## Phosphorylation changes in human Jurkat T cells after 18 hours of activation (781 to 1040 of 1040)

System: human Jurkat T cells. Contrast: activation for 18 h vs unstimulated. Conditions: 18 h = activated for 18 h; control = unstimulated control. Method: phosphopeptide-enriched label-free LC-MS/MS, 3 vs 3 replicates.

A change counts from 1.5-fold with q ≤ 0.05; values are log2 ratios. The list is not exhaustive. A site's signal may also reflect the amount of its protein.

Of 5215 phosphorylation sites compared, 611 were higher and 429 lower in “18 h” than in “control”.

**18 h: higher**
gene	site	accession	description	log2_fold_change
RANBP2	S2804	P49792	E3 SUMO-protein ligase RanBP2	+1.0
PARG	S448	Q86W56	Poly(ADP-ribose) glycohydrolase	+1.0
HNRNPH1	S104	P31943	Heterogeneous nuclear ribonucleoprotein H	+1.0
TSG101	T220	Q99816	Tumor susceptibility gene 101 protein	+1.0
NUP210	T1844	Q8TEM1	Nuclear pore membrane glycoprotein 210	+1.0
REPS1	S562	Q96D71	RalBP1-associated Eps domain-containing protein 1	+0.9
NPM1	S254	P06748	Nucleophosmin	+0.9
HMGCR	S872	P04035	3-hydroxy-3-methylglutaryl-coenzyme A reductase	+0.9
SEMA4D	S833	Q92854	Semaphorin-4D	+0.9
RNF6	S313	Q9Y252	E3 ubiquitin-protein ligase RNF6	+0.9
TOR1AIP1	S154	Q5JTV8	Torsin-1A-interacting protein 1	+0.9
HDGF	S103	P51858	Hepatoma-derived growth factor	+0.9
RBM10	S89	P98175	RNA-binding protein 10	+0.9
NUP98	S623	P52948	Nuclear pore complex protein Nup98-Nup96	+0.9
SUN2	S12	Q9UH99	SUN domain-containing protein 2	+0.9
LAT	S84	O43561	Linker for activation of T-cells family member 1	+0.9
MYO1G	S1010	B0I1T2	Unconventional myosin-Ig	+0.9
POC5	S105	Q8NA72	Centrosomal protein POC5	+0.9
TCF20	S1522	Q9UGU0	Transcription factor 20	+0.9
MYO18A	S2041 and/or S2043	Q92614	Unconventional myosin-XVIIIa	+0.9
RFC1	S190	P35251	Replication factor C subunit 1	+0.9
PHF2	S905	O75151	Lysine-specific demethylase PHF2	+0.9
CBX3	S97	Q13185	Chromobox protein homolog 3	+0.9
ARHGEF18	S948	Q6ZSZ5	Rho guanine nucleotide exchange factor 18	+0.9
HTATSF1	S529	O43719	17S U2 SnRNP complex component HTATSF1	+0.9
SPDL1	S555	Q96EA4	Protein Spindly	+0.9
VGLL4	S103	Q14135	Transcription cofactor vestigial-like protein 4	+0.9
DEPDC1B	S160	Q8WUY9	DEP domain-containing protein 1B	+0.9
PLEC	S720	Q15149	Plectin	+0.9
PTPN7	T66	P35236	Tyrosine-protein phosphatase non-receptor type 7	+0.9
ARHGEF7	S257	Q14155	Rho guanine nucleotide exchange factor 7	+0.9
PCYT1A	S323	P49585	Choline-phosphate cytidylyltransferase A	+0.9
ZC3HC1	S344	Q86WB0	Zinc finger C3HC-type protein 1	+0.9
RB1	T821	P06400	Retinoblastoma-associated protein	+0.9
SENP1	S157	Q9P0U3	Sentrin-specific protease 1	+0.9
PALM2AKAP2	S624	Q9Y2D5	PALM2-AKAP2 fusion protein	+0.9
ABCC4	T646	O15439	ATP-binding cassette sub-family C member 4	+0.9
EEF1D	S133	P29692	Elongation factor 1-delta	+0.9
RNF25	S450	Q96BH1	E3 ubiquitin-protein ligase RNF25	+0.9
XPR1	S666	Q9UBH6	Solute carrier family 53 member 1	+0.9
ESF1	S153	Q9H501	ESF1 homolog	+0.9
NFKB1	S907	P19838	Nuclear factor NF-kappa-B p105 subunit	+0.9
SBNO1	S794	A3KN83	Protein strawberry notch homolog 1	+0.9
RCSD1	S351	Q6JBY9	CapZ-interacting protein	+0.9
SRRM2	S1675	Q9UQ35	Serine/arginine repetitive matrix protein 2	+0.9
PRRC2C	S2105	Q9Y520	Protein PRRC2C	+0.9
SKA3	S155	Q8IX90	Spindle and kinetochore-associated protein 3	+0.9
OCIAD1	S108	Q9NX40	OCIA domain-containing protein 1	+0.9
ELF1	S168	P32519	ETS-related transcription factor Elf-1	+0.9
SNAP23	S110	O00161	Synaptosomal-associated protein 23	+0.9
PHKB	S27	Q93100	Phosphorylase b kinase regulatory subunit beta	+0.9
PKM	S37	P14618	Pyruvate kinase PKM	+0.9
SCAMP3	S76	O14828	Secretory carrier-associated membrane protein 3	+0.9
ZFPM1	S786	Q8IX07	Zinc finger protein ZFPM1	+0.9
LCK	S94	P06239	Tyrosine-protein kinase Lck	+0.9
G3BP1	S231	Q13283	Ras GTPase-activating protein-binding protein 1	+0.9
SCRIB	S1448	Q14160	Protein scribble homolog	+0.9
SCRIB	T475	Q14160	Protein scribble homolog	+0.9
PCM1	S372	Q15154	Pericentriolar material 1 protein	+0.9
MAP1A	S526 and/or S527	P78559	Microtubule-associated protein 1A	+0.9
VAPA	S214	Q9P0L0	Vesicle-associated membrane protein-associated protein A	+0.9
CNOT4	S432	O95628	CCR4-NOT transcription complex subunit 4	+0.9
DNMT1	S127	P26358	DNA (cytosine-5)-methyltransferase 1	+0.9
LAMTOR1	S27	Q6IAA8	Ragulator complex protein LAMTOR1	+0.9
THRAP3	S377	Q9Y2W1	Thyroid hormone receptor-associated protein 3	+0.9
SSRP1	S659	Q08945	FACT complex subunit SSRP1	+0.9
NOL8	S1099	Q76FK4	Nucleolar protein 8	+0.8
ZC3HC1	S335	Q86WB0	Zinc finger C3HC-type protein 1	+0.8
LAT	S101	O43561	Linker for activation of T-cells family member 1	+0.8
RBBP6	S1328	Q7Z6E9	E3 ubiquitin-protein ligase RBBP6	+0.8
OSBPL3	S304	Q9H4L5	Oxysterol-binding protein-related protein 3	+0.8
LIMA1	S698	Q9UHB6	LIM domain and actin-binding protein 1	+0.8
RGPD1	S1255	P0DJD0	RANBP2-like and GRIP domain-containing protein 1	+0.8
RRP1B	S732	Q14684	Ribosomal RNA processing protein 1 homolog B	+0.8
ARHGAP15	S43	Q53QZ3	Rho GTPase-activating protein 15	+0.8
RASAL3	S994	Q86YV0	RAS protein activator like-3	+0.8
CHD4	S1570	Q14839	Chromodomain-helicase-DNA-binding protein 4	+0.8
TLE4	S292	Q04727	Transducin-like enhancer protein 4	+0.8
MYO9B	S1972	Q13459	Unconventional myosin-IXb	+0.8
HIRA	S610 and/or S611 and/or S612	P54198	Protein HIRA	+0.8
VIRMA	T184	Q69YN4	Protein virilizer homolog	+0.8
ERCC5	S562	P28715	DNA excision repair protein ERCC-5	+0.8
MAP4	S636	P27816	Microtubule-associated protein 4	+0.8
AGAP2	S808	Q99490	Arf-GAP with GTPase, ANK repeat and PH domain-containing protein 2	+0.8
CIC	S1082	Q96RK0	Protein capicua homolog	+0.8
LCP2	S207	Q13094	Lymphocyte cytosolic protein 2	+0.8
PALM2AKAP2	S383	Q9Y2D5	PALM2-AKAP2 fusion protein	+0.8
SCAP	S822	Q12770	Sterol regulatory element-binding protein cleavage-activating protein	+0.8
INCENP	T292	Q9NQS7	Inner centromere protein	+0.8
SNTB2	S393	Q13425	Beta-2-syntrophin	+0.8
HNRNPA1	S6	P09651	Heterogeneous nuclear ribonucleoprotein A1	+0.8
ITPR3	S1832	Q14573	Inositol 1,4,5-trisphosphate-gated calcium channel ITPR3	+0.8
HDAC7	S486	Q8WUI4	Histone deacetylase 7	+0.8
TP53BP1	T1056	Q12888	TP53-binding protein 1	+0.8
VIM	S325	P08670	Vimentin	+0.8
MAP3K7	S439	O43318	Mitogen-activated protein kinase kinase kinase 7	+0.8
EIF5B	S107	O60841	Eukaryotic translation initiation factor 5B	+0.8
PPP1R10	S313	Q96QC0	Serine/threonine-protein phosphatase 1 regulatory subunit 10	+0.8
DBF4	S359	Q9UBU7	Protein DBF4 homolog A	+0.8
TMPO	T208	P42167	Lamina-associated polypeptide 2, isoforms beta/gamma	+0.8
STMN1	S38	P16949	Stathmin	+0.8
DOCK2	S1685	Q92608	Dedicator of cytokinesis protein 2	+0.8
KDM2A	S558	Q9Y2K7	Lysine-specific demethylase 2A	+0.8
OSBPL8	S65	Q9BZF1	Oxysterol-binding protein-related protein 8	+0.8
IARS1	S1047	P41252	Isoleucine--tRNA ligase, cytoplasmic	+0.8
SLAMF6	Y309	Q96DU3	SLAM family member 6	+0.8
OSBP	S190 and/or S193	P22059	Oxysterol-binding protein 1	+0.8
TUT7	S132	Q5VYS8	Terminal uridylyltransferase 7	+0.8
SEPTIN6	S388	Q14141	Septin-6	+0.8
THRAP3	S939	Q9Y2W1	Thyroid hormone receptor-associated protein 3	+0.8
RP2	S28	O75695	Protein XRP2	+0.8
H1-5	S189	P16401	Histone H1.5	+0.8
ZC3H11A	S108	O75152	Zinc finger CCCH domain-containing protein 11A	+0.8
PGRMC2	S90	O15173	Membrane-associated progesterone receptor component 2	+0.8
RNF113A	S253	O15541	E3 ubiquitin-protein ligase RNF113A	+0.7
OSBPL11	S174	Q9BXB4	Oxysterol-binding protein-related protein 11	+0.7
PDS5B	S1257	Q9NTI5	Sister chromatid cohesion protein PDS5 homolog B	+0.7
PPAN	S359	Q9NQ55	Suppressor of SWI4 1 homolog	+0.7
TET2	S99	Q6N021	Methylcytosine dioxygenase TET2	+0.7
STX4	S117	Q12846	Syntaxin-4	+0.7
MKI67	T1923	P46013	Proliferation marker protein Ki-67	+0.7
WDR26	S121	Q9H7D7	WD repeat-containing protein 26	+0.7
HNRNPK	S216	P61978	Heterogeneous nuclear ribonucleoprotein K	+0.7
NOLC1	S698	Q14978	Nucleolar and coiled-body phosphoprotein 1	+0.7
PRP4K	S578 and/or S580	Q13523	Serine/threonine-protein kinase PRP4 homolog	+0.7
CIC	S1405	Q96RK0	Protein capicua homolog	+0.7
AP1S1	S147	P61966	AP-1 complex subunit sigma-1A	+0.7
ZNF280C	S80	Q8ND82	Zinc finger protein 280C	+0.7
MYBBP1A	S1163	Q9BQG0	Myb-binding protein 1A	+0.7
VAPB	S158	O95292	Vesicle-associated membrane protein-associated protein B/C	+0.7
EIF5B	S113	O60841	Eukaryotic translation initiation factor 5B	+0.7
EML3	S176	Q32P44	Echinoderm microtubule-associated protein-like 3	+0.7
TSC2	S1452	P49815	Tuberin	+0.7
SMPD4	S792	Q9NXE4	Sphingomyelin phosphodiesterase 4	+0.7
ARID1A	S702	O14497	AT-rich interactive domain-containing protein 1A	+0.7
PPP2R5D	S573	Q14738	Serine/threonine-protein phosphatase 2A 56 kDa regulatory subunit delta isoform	+0.7
MYB	S532	P10242	Transcriptional activator Myb	+0.7
GIGYF2	S30	Q6Y7W6	GRB10-interacting GYF protein 2	+0.7
POLR1F	S60	Q3B726	DNA-directed RNA polymerase I subunit RPA43	+0.7
TACC3	S558	Q9Y6A5	Transforming acidic coiled-coil-containing protein 3	+0.7
DSTN	S3	P60981	Destrin	+0.7
ABL1	S569	P00519	Tyrosine-protein kinase ABL1	+0.7
SLAIN2	S413	Q9P270	SLAIN motif-containing protein 2	+0.7
NUP98	S1028	P52948	Nuclear pore complex protein Nup98-Nup96	+0.7
VIM	S459	P08670	Vimentin	+0.7
SCRIB	S1378	Q14160	Protein scribble homolog	+0.7
KANSL1	S1045	Q7Z3B3	KAT8 regulatory NSL complex subunit 1	+0.7
RBM4	S86	Q9BWF3	RNA-binding protein 4	+0.7
ELF1	S432	P32519	ETS-related transcription factor Elf-1	+0.7
UBAP2L	S454	Q14157	Ubiquitin-associated protein 2-like	+0.7
LMNB1	S391	P20700	Lamin-B1	+0.7
KIF18B	S404	Q86Y91	Kinesin-like protein KIF18B	+0.7
IGF2R	S2479	P11717	Cation-independent mannose-6-phosphate receptor	+0.7
MKI67	S1937	P46013	Proliferation marker protein Ki-67	+0.7
SRRM1	S379	Q8IYB3	Serine/arginine repetitive matrix protein 1	+0.7
KNL1	S60	Q8NG31	Outer kinetochore KNL1 complex subunit KNL1	+0.7
SART1	S448	O43290	U4/U6.U5 tri-snRNP-associated protein 1	+0.7
RANBP2	S955	P49792	E3 SUMO-protein ligase RanBP2	+0.7
FAM117A	S178	Q9C073	Protein FAM117A	+0.7
PHF10	S270	Q8WUB8	PHD finger protein 10	+0.7
SLC9A1	S703	P19634	Sodium/hydrogen exchanger 1	+0.7
CENPF	S3023	P49454	Centromere protein F	+0.7
SYNE1	S8223	Q8NF91	Nesprin-1	+0.7
CEP76	S83	Q8TAP6	Centrosomal protein of 76 kDa	+0.7
RASAL3	S72	Q86YV0	RAS protein activator like-3	+0.7
WDR44	S96	Q5JSH3	WD repeat-containing protein 44	+0.7
OSBPL3	S265	Q9H4L5	Oxysterol-binding protein-related protein 3	+0.7
EPS15L1	S229	Q9UBC2	Epidermal growth factor receptor substrate 15-like 1	+0.7
MAP1A	S1172	P78559	Microtubule-associated protein 1A	+0.7
NCOR1	S224	O75376	Nuclear receptor corepressor 1	+0.7
CDCA3	S29	Q99618	Cell division cycle-associated protein 3	+0.7
PHRF1	S973	Q9P1Y6	PHD and RING finger domain-containing protein 1	+0.7
HMX3	S180	A6NHT5	Homeobox protein HMX3	+0.7
PIAS1	S503	O75925	E3 SUMO-protein ligase PIAS1	+0.7
BAZ1B	S1342	Q9UIG0	Tyrosine-protein kinase BAZ1B	+0.7
ABCF1	S22	Q8NE71	ATP-binding cassette sub-family F member 1	+0.7
TMX1	S270	Q9H3N1	Thioredoxin-related transmembrane protein 1	+0.7
G3BP1	S149	Q13283	Ras GTPase-activating protein-binding protein 1	+0.7
PI4KB	S511	Q9UBF8	Phosphatidylinositol 4-kinase beta	+0.7
HNRNPD	T193	Q14103	Heterogeneous nuclear ribonucleoprotein D0	+0.7
PUM1	S709	Q14671	Pumilio homolog 1	+0.7
AKT1S1	S183	Q96B36	Proline-rich AKT1 substrate 1	+0.7
C2CD5	S260	Q86YS7	C2 domain-containing protein 5	+0.7
STIM2	S697	Q9P246	Stromal interaction molecule 2	+0.7
HMX3	S153	A6NHT5	Homeobox protein HMX3	+0.6
RBM23	S149	Q86U06	Probable RNA-binding protein 23	+0.6
FAM117A	S67	Q9C073	Protein FAM117A	+0.6
POLR1F	S304	Q3B726	DNA-directed RNA polymerase I subunit RPA43	+0.6
KIF4A	S1225	O95239	Chromosome-associated kinesin KIF4A	+0.6
SEC16A	S1964	O15027	Protein transport protein Sec16A	+0.6
HDAC4	S467	P56524	Histone deacetylase 4	+0.6
RBM34	S14	P42696	RNA-binding protein 34	+0.6
HMGCS1	S4	Q01581	Hydroxymethylglutaryl-CoA synthase, cytoplasmic	+0.6
CENPF	S3054	P49454	Centromere protein F	+0.6
DOCK10	T1440	Q96BY6	Dedicator of cytokinesis protein 10	+0.6
MKI67	S308	P46013	Proliferation marker protein Ki-67	+0.6
SPHK2	S387	Q9NRA0	Sphingosine kinase 2	+0.6
ARHGAP11A	S285	Q6P4F7	Rho GTPase-activating protein 11A	+0.6
RFC3	S12	P40938	Replication factor C subunit 3	+0.6
STMN1	S16	P16949	Stathmin	+0.6
LMNB1	S393	P20700	Lamin-B1	+0.6
UFL1	S458	O94874	E3 UFM1-protein ligase 1	+0.6
ALG3	S13	Q92685	Dol-P-Man:Man(5)GlcNAc(2)-PP-Dol alpha-1,3-mannosyltransferase	+0.6
PDLIM2	S197	Q96JY6	PDZ and LIM domain protein 2	+0.6
FCHO1	S372	O14526	F-BAR domain only protein 1	+0.6
DBNL	S283	Q9UJU6	Drebrin-like protein	+0.6
FAF1	S582	Q9UNN5	FAS-associated factor 1	+0.6
KRR1	S3	Q13601	KRR1 small subunit processome component homolog	+0.6
TCOF1	T914	Q13428	Treacle protein	+0.6
LAT	S224	O43561	Linker for activation of T-cells family member 1	+0.6
SAP30BP	S43	Q9UHR5	SAP30-binding protein	+0.6
USP36	S582	Q9P275	Ubiquitin carboxyl-terminal hydrolase 36	+0.6
RSL1D1	S361	O76021	Ribosomal L1 domain-containing protein 1	+0.6
MGA	S449	Q8IWI9	MAX gene-associated protein	+0.6
PRRC2B	S556	Q5JSZ5	Protein PRRC2B	+0.6
CLK1	S140	P49759	Dual specificity protein kinase CLK1	+0.6
RBM14	S620	Q96PK6	RNA-binding protein 14	+0.6
SRRM2	S1124	Q9UQ35	Serine/arginine repetitive matrix protein 2	+0.6
NCL	S619	P19338	Nucleolin	+0.6
SEC62	T158	Q99442	Translocation protein SEC62	+0.6
ESF1	S198	Q9H501	ESF1 homolog	+0.6

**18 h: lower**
gene_name	residue	accession	protein	log2_fold_change
LIN54	S635	Q6MZP7	Protein lin-54 homolog	-0.7
CWC25	S293 and/or S295	Q9NXE8	Pre-mRNA-splicing factor CWC25 homolog	-0.7
GAS2L1	S436 and/or S438	Q99501	GAS2-like protein 1	-0.7
ABLIM1	S452	O14639	Actin-binding LIM protein 1	-0.6
FCHO2	S403	Q0JRZ9	F-BAR domain only protein 2	-0.6
DDX20	S703	Q9UHI6	Probable ATP-dependent RNA helicase DDX20	-0.6
HDGFL2	S652	Q7Z4V5	Hepatoma-derived growth factor-related protein 2	-0.6
RABEP1	S410	Q15276	Rab GTPase-binding effector protein 1	-0.6
SRRM1	T614	Q8IYB3	Serine/arginine repetitive matrix protein 1	-0.6
CUX1	T1071	P39880	Homeobox protein cut-like 1	-0.6
MON1A	S153	Q86VX9	Vacuolar fusion protein MON1 homolog A	-0.6
IFI16	S575	Q16666	Gamma-interferon-inducible protein 16	-0.6
GLCCI1	S223	Q86VQ1	Glucocorticoid-induced transcript 1 protein	-0.6
SRRM2	S543	Q9UQ35	Serine/arginine repetitive matrix protein 2	-0.6
TBC1D5	S539	Q92609	TBC1 domain family member 5	-0.6
BCL11A	T208	Q9H165	BCL11 transcription factor A	-0.6
TCOF1	S583	Q13428	Treacle protein	-0.6
HCFC1	S666	P51610	Host cell factor 1	-0.6
RPA1	S384	P27694	Replication protein A 70 kDa DNA-binding subunit	-0.6
SMG1	T3569	Q96Q15	Serine/threonine-protein kinase SMG1	-0.6
SEPTIN6	T418	Q14141	Septin-6	-0.6
SEPTIN1	S211	Q8WYJ6	Septin-1	-0.6
NUCKS1	S181	Q9H1E3	Nuclear ubiquitous casein and cyclin-dependent kinase substrate 1	-0.6
PSMD2	S16	Q13200	26S proteasome non-ATPase regulatory subunit 2	-0.6
TJP2	S986	Q9UDY2	Tight junction protein 2	-0.6
CCDC97	S264	Q96F63	Coiled-coil domain-containing protein 97	-0.6
CHD8	S2519	Q9HCK8	Chromodomain-helicase-DNA-binding protein 8	-0.6
ADD3	S681	Q9UEY8	Gamma-adducin	-0.6
RIOK2	S332	Q9BVS4	Serine/threonine-protein kinase RIO2	-0.6
SRRM1	S740	Q8IYB3	Serine/arginine repetitive matrix protein 1	-0.6
ARID1A	S1184	O14497	AT-rich interactive domain-containing protein 1A	-0.6
ANKS1A	S647	Q92625	Ankyrin repeat and SAM domain-containing protein 1A	-0.6
ESCO2	S75	Q56NI9	N-acetyltransferase ESCO2	-0.6
TBRG1	S10	Q3YBR2	Transforming growth factor beta regulator 1	-0.6
LARP1	S143	Q6PKG0	La-related protein 1	-0.6
SRRM2	S322	Q9UQ35	Serine/arginine repetitive matrix protein 2	-0.6
DDX41	S66 and/or S68	Q9UJV9	Probable ATP-dependent RNA helicase DDX41	-0.6
FAM117B	S273	Q6P1L5	Protein FAM117B	-0.6
RBBP6	S772	Q7Z6E9	E3 ubiquitin-protein ligase RBBP6	-0.6